## Protein content of wild-type mouse heart ventricles (rows 1–205 of 2462)

Ventricular tissue from wild-type mouse hearts was snap-frozen, ground and lysed in detergent buffer, and the total protein was measured by label-free mass spectrometry. These hearts are the controls for a study of the long non-coding RNA Trdn-as. Trdn-as is transcribed antisense to the triadin gene and keeps cardiomyocytes making the short cardiac triadin isoform.

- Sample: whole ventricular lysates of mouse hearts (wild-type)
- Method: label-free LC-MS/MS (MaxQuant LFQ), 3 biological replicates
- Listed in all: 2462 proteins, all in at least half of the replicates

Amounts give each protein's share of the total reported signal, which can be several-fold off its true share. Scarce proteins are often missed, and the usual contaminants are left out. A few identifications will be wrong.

| rank | gene name | protein name | amount (ppm) |
| --- | --- | --- | --- |
| 1 | Actc1 | Actin, alpha cardiac muscle 1 | 25000 |
| 2 | Myh6 | Myosin-6 | 20000 |
| 3 | Atp5f1b | ATP synthase F(1) complex catalytic subunit beta, mitochondrial | 18000 |
| 4 | Mb | Myoglobin | 14000 |
| 5 | Slc25a4 | ADP/ATP translocase 1 | 13000 |
| 6 | Atp5f1a | ATP synthase F(1) complex subunit alpha, mitochondrial | 12000 |
| 7 | Fabp3 | Fatty acid-binding protein, heart | 11000 |
| 8 | Myl3 | Myosin light chain 3 | 10000 |
| 9 | Cs | Citrate synthase, mitochondrial | 10000 |
| 10 | Myl2 | Myosin regulatory light chain 2, ventricular/cardiac muscle isoform | 9300 |
| 11 | Gapdh | Glyceraldehyde-3-phosphate dehydrogenase | 9300 |
| 12 | Mtco2 | Cytochrome c oxidase subunit 2 | 8800 |
| 13 | Idh2 | Isocitrate dehydrogenase [NADP], mitochondrial | 8400 |
| 14 | Acaa2 | 3-ketoacyl-CoA thiolase, mitochondrial | 7600 |
| 15 | Ckm | Creatine kinase M-type | 7500 |
| 16 | Cycs | Cytochrome c, somatic | 7300 |
| 17 | Mdh2 | Malate dehydrogenase, mitochondrial | 7300 |
| 18 | Tnnt2 | Troponin T, cardiac muscle | 7100 |
| 19 | Tnni3 | Troponin I, cardiac muscle | 6700 |
| 20 | Mdh1 | Malate dehydrogenase, cytoplasmic | 6700 |
| 21 | Acadl | Long-chain specific acyl-CoA dehydrogenase, mitochondrial | 6600 |
| 22 | Atp5po | ATP synthase peripheral stalk subunit OSCP, mitochondrial | 6500 |
| 23 | Aco2 | Aconitate hydratase, mitochondrial | 6100 |
| 24 | Hadha | Trifunctional enzyme subunit alpha, mitochondrial | 6000 |
| 25 | Cox5a | Cytochrome c oxidase subunit 5A, mitochondrial | 5800 |
| 26 | Cox6b1 | Cytochrome c oxidase subunit 6B1 | 5600 |
| 27 | Etfa | Electron transfer flavoprotein subunit alpha, mitochondrial | 5500 |
| 28 | Got2 | Aspartate aminotransferase, mitochondrial | 5200 |
| 29 | Hadhb | Trifunctional enzyme subunit beta, mitochondrial | 5100 |
| 30 | H4c1 | Histone H4 | 4900 |
| 31 | Hadh | Hydroxyacyl-coenzyme A dehydrogenase, mitochondrial | 4900 |
| 32 | Etfb | Electron transfer flavoprotein subunit beta | 4800 |
| 33 | Ckmt2 | Creatine kinase S-type, mitochondrial | 4700 |
| 34 | Atp2a2 | Sarcoplasmic/endoplasmic reticulum calcium ATPase 2 | 4700 |
| 35 | Cox4i1 | Cytochrome c oxidase subunit 4 isoform 1, mitochondrial | 4700 |
| 36 | Eci1 | Enoyl-CoA delta isomerase 1, mitochondrial | 4500 |
| 37 | Atp5pd | ATP synthase peripheral stalk subunit d, mitochondrial | 4400 |
| 38 | Idh3a | Isocitrate dehydrogenase [NAD] subunit alpha, mitochondrial | 4400 |
| 39 | Mybpc3 | Myosin-binding protein C, cardiac-type | 4400 |
| 40 | H2bc4/H2bc14/H2bc9/… | Histone H2B type 1-C/E/G | 4300 |
| 41 | Decr1 | 2,4-dienoyl-CoA reductase [(3E)-enoyl-CoA-producing], mitochondrial | 4300 |
| 42 | Gatd3 | Glutamine amidotransferase-like class 1 domain-containing protein 3, mitochondrial | 4200 |
| 43 | Got1 | Aspartate aminotransferase, cytoplasmic | 4200 |
| 44 | Hist1h2af/Hist1h2ap/Hist1h2ao/… | Histone H2A type 1-F | 4200 |
| 45 | Actn2 | Alpha-actinin-2 | 4200 |
| 46 | Atp8 | ATP synthase protein 8 | 4100 |
| 47 | Pdhb | Pyruvate dehydrogenase E1 component subunit beta, mitochondrial | 4000 |
| 48 | Uqcrc2 | Cytochrome b-c1 complex subunit 2, mitochondrial | 4000 |
| 49 | Alb | Albumin | 4000 |
| 50 | Slc25a5 | ADP/ATP translocase 2 | 4000 |
| 51 | Tpi1 | Triosephosphate isomerase | 4000 |
| 52 | Cox6a2 | Cytochrome c oxidase subunit 6A2, mitochondrial | 3800 |
| 53 | Csrp3 | Cysteine and glycine-rich protein 3 | 3800 |
| 54 | Cox7a1 | Cytochrome c oxidase subunit 7A1, mitochondrial | 3700 |
| 55 | Acadvl | Very long-chain specific acyl-CoA dehydrogenase, mitochondrial | 3600 |
| 56 | Ldhb | L-lactate dehydrogenase B chain | 3600 |
| 57 | Tpm1 | Tropomyosin 1, alpha | 3500 |
| 58 | Srl | Sarcalumenin | 3500 |
| 59 | Uqcrc1 | Cytochrome b-c1 complex subunit 1, mitochondrial | 3400 |
| 60 | Acat1 | Acetyl-CoA acetyltransferase, mitochondrial | 3400 |
| 61 | Ighg | Ighg protein | 3300 |
| 62 | Acadm | Medium-chain specific acyl-CoA dehydrogenase, mitochondrial | 3300 |
| 63 | Aldoa | Fructose-bisphosphate aldolase A | 3300 |
| 64 | Pgam2 | Phosphoglycerate mutase 2 | 3300 |
| 65 | Slc25a3 | Solute carrier family 25 member 3 | 3200 |
| 66 | Uqcrfs1 | Cytochrome b-c1 complex subunit Rieske, mitochondrial | 3200 |
| 67 | Cryab | Alpha-crystallin B chain | 3200 |
| 68 | Atp5f1c | ATP synthase F(1) complex subunit gamma, mitochondrial | 3100 |
| 69 | Ndufa3 | NADH dehydrogenase [ubiquinone] 1 alpha subcomplex subunit 3 | 3000 |
| 70 | Actb | Actin, cytoplasmic 1 | 3000 |
| 71 | Atp5mf | ATP synthase F(0) complex subunit f, mitochondrial | 2900 |
| 72 | Eno3 | Beta-enolase | 2900 |
| 73 | Des | Desmin | 2800 |
| 74 | Ndufs2 | NADH dehydrogenase [ubiquinone] iron-sulfur protein 2, mitochondrial | 2800 |
| 75 | Prdx5 | Peroxiredoxin-5, mitochondrial | 2800 |
| 76 | Myh4 | Myosin-4 | 2800 |
| 77 | Ogdh | 2-oxoglutarate dehydrogenase complex component E1 | 2800 |
| 78 | Dlat | Dihydrolipoyllysine-residue acetyltransferase component of pyruvate dehydrogenase complex, mitochondrial | 2800 |
| 79 | Ndufa4 | Cytochrome c oxidase subunit NDUFA4 | 2800 |
| 80 | Eef1a2 | Elongation factor 1-alpha 2 | 2700 |
| 81 | Atp5pb | ATP synthase peripheral stalk subunit b, mitochondrial | 2700 |
| 82 | Tpm3 | Tropomyosin alpha-3 chain | 2700 |
| 83 | Pdha1 | Pyruvate dehydrogenase E1 component subunit alpha, somatic form, mitochondrial | 2700 |
| 84 | Uqcrq | Cytochrome b-c1 complex subunit 8 | 2700 |
| 85 | Casq2 | Calsequestrin-2 | 2600 |
| 86 | Pygm | Glycogen phosphorylase, muscle form | 2600 |
| 87 | Cox5b | Cytochrome c oxidase subunit 5B, mitochondrial | 2600 |
| 88 | Tnnc1 | Troponin C, slow skeletal and cardiac muscles | 2600 |
| 89 | Sod2 | Superoxide dismutase [Mn], mitochondrial | 2500 |
| 90 | Fh | Fumarate hydratase, mitochondrial | 2500 |
| 91 | Sucla2 | Succinate--CoA ligase [ADP-forming] subunit beta, mitochondrial | 2400 |
| 92 | Uqcrb | Cytochrome b-c1 complex subunit 7 | 2400 |
| 93 | Myom2 | Myomesin 2 | 2400 |
| 94 | Ndufa6 | NADH dehydrogenase [ubiquinone] 1 alpha subcomplex subunit 6 | 2300 |
| 95 | Acsl1 | Long-chain-fatty-acid--CoA ligase 1 | 2300 |
| 96 | Ndufa13 | NADH dehydrogenase [ubiquinone] 1 alpha subcomplex subunit 13 | 2300 |
| 97 | Atp5mg | ATP synthase F(0) complex subunit g, mitochondrial | 2300 |
| 98 | Cyc1 | Cytochrome c1, heme protein, mitochondrial | 2300 |
| 99 | Ttn | Titin | 2300 |
| 100 | Eno1 | Alpha-enolase | 2200 |
| 101 | Pebp1 | Phosphatidylethanolamine-binding protein 1 | 2200 |
| 102 | Gpi | Glucose-6-phosphate isomerase | 2100 |
| 103 | Ndufa10 | NADH dehydrogenase [ubiquinone] 1 alpha subcomplex subunit 10, mitochondrial | 2100 |
| 104 | Ndufv1 | NADH dehydrogenase [ubiquinone] flavoprotein 1, mitochondrial | 2100 |
| 105 | Sdhb | Succinate dehydrogenase [ubiquinone] iron-sulfur subunit, mitochondrial | 2100 |
| 106 | Vdac1 | Non-selective voltage-gated ion channel VDAC1 | 2100 |
| 107 | Hspa8 | Heat shock cognate 71 kDa protein | 2100 |
| 108 | Sdha | Succinate dehydrogenase [ubiquinone] flavoprotein subunit, mitochondrial | 2100 |
| 109 | Cox6c | Cytochrome c oxidase subunit 6C | 2000 |
| 110 | Ldb3 | LIM domain-binding protein 3 | 2000 |
| 111 | Hspa9 | Stress-70 protein, mitochondrial | 2000 |
| 112 | Prdx3 | Thioredoxin-dependent peroxide reductase, mitochondrial | 1900 |
| 113 | Pkm | Pyruvate kinase PKM | 1900 |
| 114 | Myom1 | Myomesin-1 | 1900 |
| 115 | Slc25a11 | Mitochondrial 2-oxoglutarate/malate carrier protein | 1900 |
| 116 | Dlst | Dihydrolipoyllysine-residue succinyltransferase component of 2-oxoglutarate dehydrogenase complex, mitochondrial | 1900 |
| 117 | Pgk1 | Phosphoglycerate kinase 1 | 1900 |
| 118 | Cops5 | COP9 signalosome complex subunit 5 | 1900 |
| 119 | Ech1 | Delta(3,5)-Delta(2,4)-dienoyl-CoA isomerase, mitochondrial | 1800 |
| 120 | Ndufs1 | NADH-ubiquinone oxidoreductase 75 kDa subunit, mitochondrial | 1800 |
| 121 | Pfkm | ATP-dependent 6-phosphofructokinase, muscle type | 1800 |
| 122 | Echs1 | Enoyl-CoA hydratase, mitochondrial | 1800 |
| 123 | Hspd1 | 60 kDa heat shock protein, mitochondrial | 1800 |
| 124 | Ppia | Peptidyl-prolyl cis-trans isomerase A | 1800 |
| 125 | Ndufa9 | NADH dehydrogenase [ubiquinone] 1 alpha subcomplex subunit 9, mitochondrial | 1800 |
| 126 | Ndufs5 | NADH dehydrogenase [ubiquinone] iron-sulfur protein 5 | 1700 |
| 127 | Uqcr10 | Cytochrome b-c1 complex subunit 9 | 1700 |
| 128 | Nipsnap2 | Protein NipSnap homolog 2 | 1700 |
| 129 | Akr1b1 | Aldo-keto reductase family 1 member B1 | 1700 |
| 130 | Ak1 | Adenylate kinase isoenzyme 1 | 1700 |
| 131 | Macrod1 | ADP-ribose glycohydrolase MACROD1 | 1700 |
| 132 | Serpina1a/Serpina1c | Alpha-1-antitrypsin 1-1 | 1600 |
| 133 | Acta1 | Actin, alpha skeletal muscle | 1600 |
| 134 | Atp5f1d | ATP synthase F(1) complex subunit delta, mitochondrial | 1600 |
| 135 | Gstm1 | Glutathione S-transferase Mu 1 | 1600 |
| 136 | Tubb4b | Tubulin beta-4B chain | 1600 |
| 137 | Hspe1 | 10 kDa heat shock protein, mitochondrial | 1600 |
| 138 | Serpina1d | Alpha-1-antitrypsin 1-4 | 1600 |
| 139 | Ndufs4 | NADH dehydrogenase [ubiquinone] iron-sulfur protein 4, mitochondrial | 1600 |
| 140 | Prdx4 | Peroxiredoxin-4 | 1500 |
| 141 | Ppif | Peptidyl-prolyl cis-trans isomerase F, mitochondrial | 1500 |
| 142 | Vdac3 | Non-selective voltage-gated ion channel VDAC3 | 1500 |
| 143 | Dld | Dihydrolipoyl dehydrogenase, mitochondrial | 1500 |
| 144 | Oxct1 | Succinyl-CoA:3-ketoacid coenzyme A transferase 1, mitochondrial | 1500 |
| 145 | Ndufs3 | NADH dehydrogenase [ubiquinone] iron-sulfur protein 3, mitochondrial | 1500 |
| 146 | Ndufa12 | NADH dehydrogenase [ubiquinone] 1 alpha subcomplex subunit 12 | 1500 |
| 147 | Ldha | L-lactate dehydrogenase A chain | 1500 |
| 148 | Myoz2 | Myozenin-2 | 1500 |
| 149 | Nme2 | Nucleoside diphosphate kinase B | 1500 |
| 150 | Hspb1 | Heat shock protein beta-1 | 1400 |
| 151 | Hsp90b1 | Endoplasmin | 1400 |
| 152 | Cpt2 | Carnitine O-palmitoyltransferase 2, mitochondrial | 1400 |
| 153 | Atp5f1e | ATP synthase F(1) complex subunit epsilon, mitochondrial | 1400 |
| 154 | Fabp4 | Fatty acid-binding protein, adipocyte | 1300 |
| 155 | Atp5pf | ATP synthase peripheral stalk subunit F6, mitochondrial | 1300 |
| 156 | Phb2 | Prohibitin-2 | 1300 |
| 157 | Cse1l | Exportin-2 | 1300 |
| 158 | Suclg1 | Succinate--CoA ligase [ADP/GDP-forming] subunit alpha, mitochondrial | 1300 |
| 159 | Immt | MICOS complex subunit MIC60 | 1300 |
| 160 | Idh3g | Isocitrate dehydrogenase [NAD] subunit gamma 1, mitochondrial | 1300 |
| 161 | Ndufb10 | NADH dehydrogenase [ubiquinone] 1 beta subcomplex subunit 10 | 1300 |
| 162 | Ywhae | 14-3-3 protein epsilon | 1300 |
| 163 | Pygb | Glycogen phosphorylase, brain form | 1300 |
| 164 | Uba52/Ubc | Ubiquitin-ribosomal protein eL40 fusion protein | 1200 |
| 165 | Ndufb11 | NADH dehydrogenase [ubiquinone] 1 beta subcomplex subunit 11, mitochondrial | 1200 |
| 166 | Idh3b | Isocitrate dehydrogenase | 1200 |
| 167 | Ndufab1 | Acyl carrier protein, mitochondrial | 1200 |
| 168 | Hsd17b10 | 3-hydroxyacyl-CoA dehydrogenase type-2 | 1200 |
| 169 | Pzp | Pregnancy zone protein | 1200 |
| 170 | Mtco1 | Cytochrome c oxidase subunit 1 | 1200 |
| 171 | Vdac2 | Non-selective voltage-gated ion channel VDAC2 | 1200 |
| 172 | Tf | Serotransferrin | 1200 |
| 173 | Acads | Short-chain specific acyl-CoA dehydrogenase, mitochondrial | 1200 |
| 174 | Sod1 | Superoxide dismutase [Cu-Zn] | 1200 |
| 175 | Fgb | Fibrinogen beta chain | 1100 |
| 176 | Ca2 | Carbonic anhydrase 2 | 1100 |
| 177 | Ndufv2 | NADH dehydrogenase [ubiquinone] flavoprotein 2, mitochondrial | 1100 |
| 178 | Ndufc2 | NADH dehydrogenase [ubiquinone] 1 subunit C2 | 1100 |
| 179 | Atp1a1 | Sodium/potassium-transporting ATPase subunit alpha-1 | 1100 |
| 180 | Ank2 | Ankyrin-2 | 1100 |
| 181 | Kgd4 | Alpha-ketoglutarate dehydrogenase component 4 | 1100 |
| 182 | Pkp2 | Plakophilin-2 | 1100 |
| 183 | Etfdh | Electron transfer flavoprotein-ubiquinone oxidoreductase, mitochondrial | 1100 |
| 184 | Ndufa2 | NADH dehydrogenase [ubiquinone] 1 alpha subcomplex subunit 2 | 1100 |
| 185 | Prdx1 | Peroxiredoxin-1 | 1100 |
| 186 | Cd36 | Platelet glycoprotein 4 | 1000 |
| 187 | Cox6a1 | Cytochrome c oxidase subunit 6A1, mitochondrial | 1000 |
| 188 | Ttr | Transthyretin | 1000 |
| 189 | H3-5/H3-3a | Histone H3.3C | 1000 |
| 190 | Tuba4a | Tubulin alpha-4A chain | 1000 |
| 191 | Aldh6a1 | Methylmalonate-semialdehyde/malonate-semialdehyde dehydrogenase [acylating], mitochondrial | 1000 |
| 192 | Slc4a1 | Band 3 anion transport protein | 1000 |
| 193 | Cpt1b | Carnitine O-palmitoyltransferase 1, muscle isoform | 960 |
| 194 | Atp5me | ATP synthase F(0) complex subunit e, mitochondrial | 950 |
| 195 | Pdhx | Pyruvate dehydrogenase protein X component, mitochondrial | 950 |
| 196 | Slc25a12 | Electrogenic aspartate/glutamate antiporter SLC25A12, mitochondrial | 940 |
| 197 | Ndufb9 | NADH dehydrogenase [ubiquinone] 1 beta subcomplex subunit 9 | 940 |
| 198 | Slc25a13 | Electrogenic aspartate/glutamate antiporter SLC25A13, mitochondrial | 940 |
| 199 | Ndufb4 | NADH dehydrogenase [ubiquinone] 1 beta subcomplex subunit 4 | 940 |
| 200 | Ndrg2 | Protein NDRG2 | 940 |
| 201 | Prdx6 | Peroxiredoxin-6 | 910 |
| 202 | Ndufs7 | NADH dehydrogenase [ubiquinone] iron-sulfur protein 7, mitochondrial | 910 |
| 203 | Hspb6 | Heat shock protein beta-6 | 900 |
| 204 | Fga | Fibrinogen alpha chain | 890 |
| 205 | Fgg | Fibrinogen gamma chain | 890 |

Haemoglobin chains lead the list, reflecting blood left in the tissue, and myoglobin is also high. Below them come cardiac sarcomere proteins (cardiac actin, Myh6, ventricular myosin light chains, cardiac troponins, cardiac myosin-binding protein C). Mitochondrial oxidative phosphorylation, fatty acid oxidation and TCA cycle enzymes are also prominent, as expected for a highly oxidative muscle.